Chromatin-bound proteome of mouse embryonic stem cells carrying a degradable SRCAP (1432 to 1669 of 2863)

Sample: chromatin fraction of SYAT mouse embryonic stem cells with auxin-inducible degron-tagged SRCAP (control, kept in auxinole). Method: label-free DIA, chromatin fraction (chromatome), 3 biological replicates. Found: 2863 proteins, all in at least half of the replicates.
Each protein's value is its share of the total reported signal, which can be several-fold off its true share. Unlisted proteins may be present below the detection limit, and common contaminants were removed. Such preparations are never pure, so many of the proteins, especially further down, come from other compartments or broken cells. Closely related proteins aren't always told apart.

| symbol | name | abundance (ppm) | seen in | annotated in |
| --- | --- | --- | --- | --- |
| Vps53 | Vacuolar protein sorting-associated protein 53 homolog | 17 | 3/3 | Golgi and endosome membrane |
| Actn4 | Alpha-actinin-4 | 17 | 3/3 | nucleus and cytoplasm |
| Men1 | Menin | 17 | 3/3 | nucleus |
| Cct8 | T-complex protein 1 subunit theta | 17 | 3/3 | cytoplasm and cytoskeleton |
| Crocc | Rootletin | 17 | 3/3 | cytoplasm and cytoskeleton |
| Ccdc14 | Coiled-coil domain-containing protein 14 | 17 | 3/3 | cytoplasm and cytoskeleton |
| Prdm10 | PR domain zinc finger protein 10 | 17 | 3/3 | nucleus |
| Pafah1b1 | Platelet-activating factor acetylhydrolase IB subunit beta | 17 | 2/3 | cytoplasm and cytoskeleton |
| Taf1a | TATA box-binding protein-associated factor RNA polymerase I subunit A | 17 | 3/3 | nucleus and nucleolus |
| Cir1 | Corepressor interacting with RBPJ 1 | 17 | 3/3 | nucleus and cytoplasm |
| Khdrbs3 | KH domain-containing, RNA-binding, signal transduction-associated protein 3 | 17 | 3/3 | nucleus |
| Maco1 | Macoilin | 17 | 3/3 | rough endoplasmic reticulum membrane and nucleus |
| Cdc37 | Hsp90 co-chaperone Cdc37 | 17 | 3/3 | cytoplasm |
| Wbp4 | WW domain-binding protein 4 | 17 | 3/3 | nucleus |
| Naf1 | H/ACA ribonucleoprotein complex non-core subunit NAF1 | 17 | 3/3 | cytoplasm and nucleus |
| Odf2 | Outer dense fiber protein 2 | 17 | 3/3 | cytoplasm and cytoskeleton |
| Nefl | Neurofilament light polypeptide | 17 | 3/3 | cell projection and axon |
| Nap1l1 | Nucleosome assembly protein 1-like 1 | 17 | 3/3 | nucleus and cytoplasm |
| Ccnt2 | Cyclin-T2 | 17 | 3/3 | cytoplasm and perinuclear region |
| Txlna | Alpha-taxilin | 17 | 3/3 |  |
| Ola1 | Obg-like ATPase 1 | 17 | 3/3 | cytoplasm and nucleus |
| Pcgf2 | Polycomb group RING finger protein 2 | 17 | 3/3 | nucleus |
| Foxk2 | Forkhead box protein K2 | 17 | 3/3 | nucleus and cytoplasm |
| Rlf | Rearranged L-myc fusion sequence | 17 | 3/3 |  |
| Mphosph6 | M-phase phosphoprotein 6 | 17 | 3/3 | nucleus and nucleolus |
| Nedd1 | Protein NEDD1 | 17 | 3/3 | cytoplasm and cytoskeleton |
| Marf1 | Meiosis regulator and mRNA stability factor 1 | 17 | 3/3 | peroxisome |
| Sf3b4 | Splicing factor 3B subunit 4 | 17 | 3/3 | nucleus |
| Tmco1 | Calcium load-activated calcium channel | 17 | 3/3 | endoplasmic reticulum and Golgi |
| Fam169a | Soluble lamin-associated protein of 75 kDa | 17 | 3/3 | nucleus |
| Rad18 | E3 ubiquitin-protein ligase RAD18 | 16 | 3/3 | nucleus and cytoplasm |
| Vrk2 | Serine/threonine-protein kinase VRK2 | 16 | 3/3 | cytoplasm and endoplasmic reticulum |
| Ing5 | Inhibitor of growth protein 5 | 16 | 3/3 | nucleus and chromosome |
| Ankrd17 | Ankyrin repeat domain-containing protein 17 | 16 | 3/3 | cytoplasm and nucleus |
| Znf263 | Zinc finger protein 263 | 16 | 3/3 | nucleus |
| Tdrd12 | Putative ATP-dependent RNA helicase TDRD12 | 16 | 3/3 |  |
| Cenpe | Centromere-associated protein E | 16 | 3/3 | cytoplasm and cytoskeleton |
| Eif3d | Eukaryotic translation initiation factor 3 subunit D | 16 | 3/3 | cytoplasm |
| Syf2 | Pre-mRNA-splicing factor SYF2 | 16 | 3/3 | nucleus |
| Pold2 | DNA polymerase delta subunit 2 | 16 | 3/3 | nucleus |
| Ing2 | Inhibitor of growth protein 2 | 16 | 3/3 | nucleus |
| Phc1 | Polyhomeotic-like protein 1 | 16 | 3/3 | nucleus |
| Melk | Maternal embryonic leucine zipper kinase | 16 | 3/3 | cell membrane |
| Mms22l | Protein MMS22-like | 16 | 3/3 | nucleus and chromosome |
| Sart3 | Spliceosome associated factor 3, U4/U6 recycling protein | 16 | 3/3 | nucleus and nucleoplasm |
| Golgb1 | Golgi autoantigen, golgin subfamily b, macrogolgin 1 | 16 | 3/3 |  |
| Skp1 | S-phase kinase-associated protein 1 | 16 | 3/3 |  |
| Tnpo1 | Transportin-1 | 16 | 3/3 | cytoplasm and nucleus |
| Ddx28 | Probable ATP-dependent RNA helicase DDX28 | 16 | 3/3 | nucleus and mitochondrion |
| Actr8 | Actin-related protein 8 | 16 | 3/3 | nucleus and chromosome |
| Tnks1bp1 | 182 kDa tankyrase-1-binding protein | 16 | 3/3 | nucleus and cytoplasm |
| Pkp4 | Plakophilin-4 | 16 | 3/3 | cell junction and desmosome |
| Cpsf3 | Cleavage and polyadenylation specificity factor subunit 3 | 16 | 3/3 | nucleus |
| Wwp2 | NEDD4-like E3 ubiquitin-protein ligase WWP2 | 16 | 3/3 | nucleus |
| Csnk1e | Casein kinase I isoform epsilon | 16 | 3/3 | cytoplasm and nucleus |
| Mlec | Malectin | 16 | 2/3 | endoplasmic reticulum |
| Ptbp3 | Polypyrimidine tract-binding protein 3 | 16 | 3/3 |  |
| Sirt6 | NAD-dependent protein deacylase sirtuin-6 | 16 | 3/3 | nucleus and chromosome |
| Nrde2 | Nuclear exosome regulator NRDE2 | 16 | 3/3 | nucleus and nucleolus |
| Q5XFZ0 | UPF0711 protein C18orf21 homolog | 16 | 3/3 |  |
| Atp1a1 | Sodium/potassium-transporting ATPase subunit alpha-1 | 16 | 2/3 | cell membrane and basolateral cell membrane |
| Exosc1 | Exosome complex component CSL4 | 15 | 3/3 | nucleus and nucleolus |
| Actc1 | Actin, alpha cardiac muscle 1 | 15 | 3/3 | cytoplasm and cytoskeleton |
| Cdc6 | Cell division control protein 6 homolog | 15 | 3/3 | nucleus and cytoplasm |
| Nuf2 | Kinetochore protein Nuf2 | 15 | 3/3 | nucleus and chromosome |
| Supt20h | Transcription factor SPT20 homolog | 15 | 3/3 |  |
| Dis3 | Exosome complex exonuclease RRP44 | 15 | 3/3 | cytoplasm and nucleus |
| Dync1h1 | Cytoplasmic dynein 1 heavy chain 1 | 15 | 3/3 | cytoplasm and cytoskeleton |
| Asph | Aspartyl/asparaginyl beta-hydroxylase | 15 | 3/3 | endoplasmic reticulum and sarcoplasmic reticulum membrane |
| RTRAF | RNA transcription, translation and transport factor protein | 15 | 3/3 | nucleus and cytoplasm |
| Grwd1 | Glutamate-rich WD repeat-containing protein 1 | 15 | 3/3 | nucleus and nucleolus |
| Med17 | Mediator of RNA polymerase II transcription subunit 17 | 15 | 3/3 | nucleus |
| Slf2 | SMC5-SMC6 complex localization factor protein 2 | 15 | 3/3 | nucleus and pml body |
| Urb2 | URB2 ribosome biogenesis 2 homolog (S. cerevisiae) | 15 | 3/3 |  |
| Macf1 | Microtubule-actin cross-linking factor 1, isoforms 1/2/3/4 | 15 | 3/3 | cytoplasm and cytoskeleton |
| Pcna | Proliferating cell nuclear antigen | 15 | 3/3 | nucleus |
| Polr2c | DNA-directed RNA polymerase II subunit RPB3 | 15 | 3/3 | nucleus |
| Rbm45 | RNA-binding protein 45 | 15 | 3/3 | cytoplasm and nucleus |
| Eprs1 | Bifunctional glutamate/proline--tRNA ligase | 15 | 3/3 | cytoplasm and cytosol |
| Canx | Calnexin | 15 | 3/3 | endoplasmic reticulum and mitochondrion |
| Msl1 | Male-specific lethal 1 homolog | 15 | 3/3 | nucleus and nucleoplasm |
| Reep4 | Receptor expression-enhancing protein 4 | 15 | 3/3 | endoplasmic reticulum |
| Emd | Emerin | 15 | 3/3 | nucleus |
| Cgnl1 | Cingulin-like protein 1 | 15 | 3/3 | cell junction and tight junction |
| Phf12 | PHD finger protein 12 | 15 | 3/3 | nucleus |
| Rbms1 | RNA-binding motif, single-stranded-interacting protein 1 | 15 | 3/3 | nucleus |
| Fbxl19 | F-box/LRR-repeat protein 19 | 15 | 3/3 |  |
| Fam50a | Protein FAM50A | 15 | 3/3 | nucleus |
| Atic | Bifunctional purine biosynthesis protein ATIC | 15 | 3/3 | cytoplasm and cytosol |
| Usp7 | Ubiquitin carboxyl-terminal hydrolase 7 | 15 | 3/3 | nucleus and cytoplasm |
| Rai14 | Ankycorbin | 15 | 3/3 | cytoplasm and cytoskeleton |
| Kdm6a | Lysine-specific demethylase 6A | 15 | 3/3 | nucleus |
| Sub1 | Activated RNA polymerase II transcriptional coactivator p15 | 15 | 3/3 | nucleus |
| Papolg | Poly(A) polymerase gamma | 15 | 3/3 | nucleus |
| Tuba4a | Tubulin alpha-4A chain | 15 | 2/3 | cytoplasm and cytoskeleton |
| Zfp809 | Zinc finger protein 809 | 15 | 3/3 | nucleus |
| Cct6a | T-complex protein 1 subunit zeta | 15 | 3/3 | cytoplasm |
| Metap1 | Methionine aminopeptidase 1 | 15 | 3/3 | cytoplasm |
| Timm8a1 | Mitochondrial import inner membrane translocase subunit Tim8 A | 15 | 3/3 | mitochondrion |
| Naa40 | N-alpha-acetyltransferase 40 | 15 | 3/3 | cytoplasm and nucleus |
| Marchf7 | E3 ubiquitin-protein ligase MARCHF7 | 15 | 3/3 | cytoplasm |
| Cep350 | Centrosome-associated protein 350 | 15 | 3/3 | cytoplasm and cytoskeleton |
| Rab7a | Ras-related protein Rab-7a | 15 | 3/3 | cytoplasmic vesicle and phagosome membrane |
| Smarcad1 | SWI/SNF-related matrix-associated actin-dependent regulator of chromatin subfamily A containing DEAD/H box 1 | 15 | 3/3 | nucleus and chromosome |
| Rbmx2 | RNA-binding motif protein, X-linked 2 | 15 | 3/3 | nucleus |
| Tada2b | Transcriptional adaptor 2B | 15 | 3/3 |  |
| Zfp808 | Zinc finger protein 808 | 15 | 3/3 |  |
| Nfe2l2 | Nuclear factor erythroid 2-related factor 2 | 14 | 3/3 | cytoplasm and cytosol |
| Srpra | Signal recognition particle receptor subunit alpha | 14 | 3/3 | endoplasmic reticulum |
| Timeless | Protein timeless homolog | 14 | 3/3 | nucleus and chromosome |
| Orc4 | Origin recognition complex subunit 4 | 14 | 3/3 | nucleus |
| Cep68 | Centrosomal protein of 68 kDa | 14 | 3/3 | cytoplasm and cytoskeleton |
| Hmgxb4 | HMG box domain-containing 4 | 14 | 3/3 |  |
| Nabp2 | SOSS complex subunit B1 | 14 | 3/3 | nucleus |
| Cep120 | Centrosomal protein of 120 kDa | 14 | 3/3 | cytoplasm and cytoskeleton |
| Cad | Multifunctional protein CAD | 14 | 3/3 | cytoplasm and nucleus |
| Cdca7l | Cell division cycle-associated 7-like protein | 14 | 3/3 | cytoplasm and nucleus |
| Bag4 | BAG family molecular chaperone regulator 4 | 14 | 3/3 | cytoplasm |
| Srp72 | Signal recognition particle subunit SRP72 | 14 | 3/3 |  |
| Zgrf1 | 5'-3' DNA helicase ZGRF1 | 14 | 3/3 | nucleus |
| Ercc3 | General transcription and DNA repair factor IIH helicase/translocase subunit XPB | 14 | 3/3 | nucleus |
| Sap30 | Histone deacetylase complex subunit SAP30 | 14 | 3/3 | nucleus |
| Dlg1 | Disks large homolog 1 | 14 | 2/3 | cell membrane and basolateral cell membrane |
| Klf4 | Krueppel-like factor 4 | 14 | 3/3 | nucleus and cytoplasm |
| Pias4 | E3 SUMO-protein ligase PIAS4 | 14 | 3/3 | nucleus and pml body |
| Slf1 | SMC5-SMC6 complex localization factor protein 1 | 14 | 3/3 | nucleus and cytoplasm |
| Cep55 | Centrosomal protein of 55 kDa | 14 | 3/3 | cytoplasm and cytoskeleton |
| Sall3 | Sal-like protein 3 | 14 | 3/3 | nucleus |
| Zscan21 | Zinc finger and SCAN domain-containing protein 21 | 14 | 3/3 | nucleus |
| Exosc8 | Exosome complex component RRP43 | 14 | 3/3 | cytoplasm and nucleus |
| Enox1 | Ecto-NOX disulfide-thiol exchanger 1 | 14 | 3/3 | cell membrane and secreted |
| Igf2bp2 | Insulin-like growth factor 2 mRNA-binding protein 2 | 14 | 3/3 | nucleus and cytoplasm |
| Srp68 | Signal recognition particle subunit SRP68 | 14 | 3/3 | cytoplasm and nucleus |
| Phb1 | Prohibitin 1 | 14 | 3/3 | mitochondrion and nucleus |
| Rfc5 | Replication factor C subunit 5 | 14 | 3/3 | nucleus |
| U2af1 | Splicing factor U2AF 35 kDa subunit | 14 | 3/3 | nucleus |
| Prpf40b | Pre-mRNA-processing factor 40 homolog B | 14 | 3/3 | nucleus |
| Anxa6 | Annexin A6 | 14 | 2/3 | cytoplasm and melanosome |
| Phb2 | Prohibitin-2 | 14 | 3/3 | mitochondrion and cytoplasm |
| Eri1 | 3'-5' exoribonuclease 1 | 14 | 3/3 | cytoplasm and nucleus |
| Zfp644 | Zinc finger protein 644 | 14 | 3/3 |  |
| Hmgb1 | High mobility group protein B1 | 14 | 3/3 | nucleus and cytoplasm |
| Specc1l | Cytospin-A | 14 | 3/3 | cytoplasm and cytoskeleton |
| Pgam5 | Serine/threonine-protein phosphatase PGAM5, mitochondrial | 14 | 3/3 | mitochondrion |
| Ajuba | LIM domain-containing protein ajuba | 14 | 3/3 | cytoplasm and cytoskeleton |
| Bcorl1 | BCL-6 corepressor-like protein 1 | 14 | 3/3 | nucleus |
| Peak1 | Inactive tyrosine-protein kinase PEAK1 | 14 | 3/3 | cytoplasm and cytoskeleton |
| Kat5 | Histone acetyltransferase KAT5 | 13 | 3/3 | nucleus and chromosome |
| Rbis | Ribosomal biogenesis factor | 13 | 3/3 | nucleus and nucleolus |
| Stk35 | Serine/threonine-protein kinase 35 | 13 | 3/3 | nucleus and nucleolus |
| Fkbp4 | Peptidyl-prolyl cis-trans isomerase FKBP4 | 13 | 3/3 | cytoplasm and cytosol |
| Epc2 | Enhancer of polycomb homolog 2 | 13 | 3/3 | nucleus |
| Zfp444 | Zinc finger protein 444 | 13 | 3/3 |  |
| Rars2 | Probable arginine--tRNA ligase, mitochondrial | 13 | 3/3 | mitochondrion |
| Ints2 | Integrator complex subunit 2 | 13 | 3/3 | nucleus and cytoplasm |
| Atf2 | Cyclic AMP-dependent transcription factor ATF-2 | 13 | 3/3 | nucleus and cytoplasm |
| Edc3 | Enhancer of mRNA-decapping protein 3 | 13 | 3/3 | cytoplasm and p-body |
| Cenpu | Centromere protein U | 13 | 3/3 | cytoplasm and nucleus |
| Ccnb1 | G2/mitotic-specific cyclin-B1 | 13 | 3/3 | cytoplasm and nucleus |
| Thyn1 | Thymocyte nuclear protein 1 | 13 | 3/3 | nucleus |
| Nmt2 | Glycylpeptide N-tetradecanoyltransferase 2 | 13 | 3/3 | cytoplasm and membrane |
| Bard1 | BRCA1-associated RING domain protein 1 | 13 | 3/3 | nucleus and cytoplasm |
| Ccdc160 | Coiled-coil domain-containing protein 160 | 13 | 3/3 |  |
| Cyc1 | Cytochrome c1, heme protein, mitochondrial | 13 | 3/3 | mitochondrion |
| Ezr | Ezrin | 13 | 3/3 | apical cell membrane and cell projection |
| Stip1 | Stress-induced-phosphoprotein 1 | 13 | 3/3 | cytoplasm and nucleus |
| Lamc1 | Laminin subunit gamma-1 | 13 | 2/3 | secreted and extracellular space |
| Hnrnph2 | Heterogeneous nuclear ribonucleoprotein H2 | 13 | 3/3 | nucleus and nucleoplasm |
| Kdm5a | Lysine-specific demethylase 5A | 13 | 3/3 | nucleus and nucleolus |
| Septin7 | Septin-7 | 13 | 2/3 | cytoplasm and chromosome |
| Ezh1 | Histone-lysine N-methyltransferase EZH1 | 13 | 3/3 | nucleus |
| Rpp38 | Ribonuclease P protein subunit p38 | 13 | 3/3 | nucleus and nucleolus |
| Hmg20b | SWI/SNF-related matrix-associated actin-dependent regulator of chromatin subfamily E member 1-related | 13 | 3/3 | nucleus and chromosome |
| Zcchc7 | Zinc finger CCHC domain-containing protein 7 | 13 | 3/3 | nucleus and nucleolus |
| Ddx19b | RNA helicase | 13 | 3/3 |  |
| Pin1 | Peptidyl-prolyl cis-trans isomerase NIMA-interacting 1 | 13 | 3/3 | nucleus and cytoplasm |
| Akap17b | A-kinase anchor protein 17B | 13 | 3/3 | nucleus |
| Dynll2 | Dynein light chain 2, cytoplasmic | 13 | 2/3 | cytoplasm and cytoskeleton |
| Ttc14 | Tetratricopeptide repeat protein 14 | 13 | 3/3 |  |
| Chd6 | Chromodomain-helicase-DNA-binding protein 6 | 13 | 3/3 | nucleus and nucleoplasm |
| Srp14 | Signal recognition particle 14 kDa protein | 13 | 3/3 | cytoplasm |
| Fam76b | Protein FAM76B | 13 | 3/3 | nucleus |
| Mafg | Transcription factor MafG | 13 | 3/3 | nucleus |
| Atxn7l2 | Ataxin 7-like 2 | 13 | 3/3 |  |
| Sgf29 | SAGA-associated factor 29 | 13 | 3/3 | nucleus |
| Ppil3 | Peptidyl-prolyl cis-trans isomerase-like 3 | 13 | 3/3 |  |
| Eif1 | Eukaryotic translation initiation factor 1 | 13 | 3/3 | cytoplasm |
| Zgpat | Zinc finger CCCH-type with G patch domain-containing protein | 13 | 3/3 | nucleus |
| Ncapg | Non-SMC condensin I complex, subunit G | 13 | 3/3 |  |
| Ndc1 | Nucleoporin NDC1 | 13 | 3/3 | nucleus and nuclear pore complex |
| Ppm1d | Protein phosphatase 1D | 13 | 3/3 | nucleus and cytoplasm |
| Zmym3 | Zinc finger MYM-type protein 3 | 13 | 3/3 | nucleus |
| Srp54 | Signal recognition particle subunit SRP54 | 13 | 3/3 | nucleus and cytoplasm |
| Xpo1 | Exportin-1 | 13 | 3/3 | cytoplasm and nucleus |
| Ncaph2 | Condensin-2 complex subunit H2 | 13 | 3/3 | nucleus |
| 4930522L14Rik | RIKEN cDNA 4930522L14 gene | 13 | 3/3 |  |
| Rnh1 | Ribonuclease inhibitor | 13 | 2/3 | cytoplasm and nucleus |
| Parn | Poly(A)-specific ribonuclease PARN | 13 | 3/3 | nucleus and cytoplasm |
| Prph | Peripherin | 13 | 3/3 | cytoplasm and cytoskeleton |
| Arl6ip4 | ADP-ribosylation factor-like protein 6-interacting protein 4 | 13 | 3/3 | nucleus and nucleolus |
| Atm | Serine-protein kinase ATM | 13 | 3/3 | nucleus and cytoplasmic vesicle |
| Vrtn | Vertnin | 13 | 3/3 | nucleus |
| Nktr | NK-tumor recognition protein | 13 | 3/3 | cell membrane |
| Tfrc | Transferrin receptor protein 1 | 13 | 3/3 | cell membrane and melanosome |
| Akap9 | A-kinase anchor protein 9 | 12 | 3/3 | Golgi and cytoplasm |
| Basp1 | Brain acid soluble protein 1 | 12 | 2/3 | cell membrane and cell projection |
| Btaf1 | B-TFIID TATA-box-binding protein-associated factor 1 | 12 | 3/3 |  |
| Bicral | BRD4-interacting chromatin-remodeling complex-associated protein-like | 12 | 3/3 |  |
| Hint1 | Adenosine 5'-monophosphoramidase HINT1 | 12 | 2/3 | cytoplasm and nucleus |
| Prcc | Papillary Renal Cell carcinoma (Translocation-associated) | 12 | 3/3 |  |
| Sntb2 | Beta-2-syntrophin | 12 | 3/3 | membrane and cytoplasmic vesicle |
| Ckap2l | Cytoskeleton-associated protein 2-like | 12 | 3/3 | cytoplasm and cytoskeleton |
| Ndufa4 | Cytochrome c oxidase subunit NDUFA4 | 12 | 3/3 | mitochondrion |
| Aaas | Aladin | 12 | 3/3 | nucleus and nuclear pore complex |
| Rai1 | Retinoic acid-induced protein 1 | 12 | 3/3 | cytoplasm and nucleus |
| Wdr89 | WD repeat-containing protein 89 | 12 | 3/3 |  |
| Xpo5 | Exportin-5 | 12 | 3/3 | nucleus and cytoplasm |
| Ppil2 | RING-type E3 ubiquitin-protein ligase PPIL2 | 12 | 3/3 | nucleus |
| Drosha | Ribonuclease 3 | 12 | 3/3 | nucleus and nucleolus |
| Mbnl2 | Muscleblind-like protein 2 | 12 | 3/3 | nucleus and cytoplasm |
| Sae1 | SUMO-activating enzyme subunit 1 | 12 | 2/3 | nucleus |
| Cabin1 | Calcineurin-binding protein 1 | 12 | 3/3 |  |
| Mgmt | Methylated-DNA--protein-cysteine methyltransferase | 12 | 3/3 | nucleus |
| Hbs1l | HBS1-like protein | 12 | 3/3 | cytoplasm |
| Samd4b | Protein Smaug homolog 2 | 12 | 3/3 | cytoplasm and nucleus |
| Pum2 | Pumilio homolog 2 | 12 | 3/3 | cytoplasm and cytoplasmic granule |
| Ctnnb1 | Catenin beta-1 | 12 | 3/3 | cytoplasm and nucleus |
| Fam162a | Protein FAM162A | 12 | 3/3 | mitochondrion |
| Pgam1 | Phosphoglycerate mutase 1 | 12 | 3/3 |  |
| Pop4 | Ribonuclease P protein subunit p29 | 12 | 3/3 | nucleus and nucleolus |
| Pard3 | Partitioning defective 3 homolog | 12 | 3/3 | cytoplasm and endomembrane system |
| Cnn3 | Calponin-3 | 12 | 3/3 |  |
| Rmi1 | RecQ-mediated genome instability protein 1 | 12 | 3/3 | nucleus |
| Atrip | ATR-interacting protein | 12 | 3/3 | nucleus |
| Alms1 | Centrosome-associated protein ALMS1 | 12 | 3/3 | cytoplasm and cytoskeleton |
| Denr | Density-regulated protein | 12 | 3/3 | cytoplasm |
| Me1 | NADP-dependent malic enzyme | 12 | 3/3 | cytoplasm |
| Dock7 | Dedicator of cytokinesis protein 7 | 12 | 3/3 | cell projection and axon |